At4g27130 Protein translation factor SUI1 homolog 1 in Arabidopsis thaliana

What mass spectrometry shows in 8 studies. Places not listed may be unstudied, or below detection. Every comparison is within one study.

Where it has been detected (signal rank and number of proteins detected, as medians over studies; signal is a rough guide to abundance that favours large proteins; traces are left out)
• seedling [rank 1800 of 4400 (4 studies, 860 to 3300)]
• leaf [rank 1500 of 2400 (2 studies, 1000 to 2000)]
• whole plant [rank 3100 of 7600 (2 studies, 2900 to 3400)]

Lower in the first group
• carbon starvation vs control with carbon, in atg7 knockout [Arabidopsis thaliana plants]: 2.1-fold (n=4)
• carbon starvation vs control with carbon, in atg8 nine-gene mutant [Arabidopsis thaliana plants]: 2.9-fold (n=4)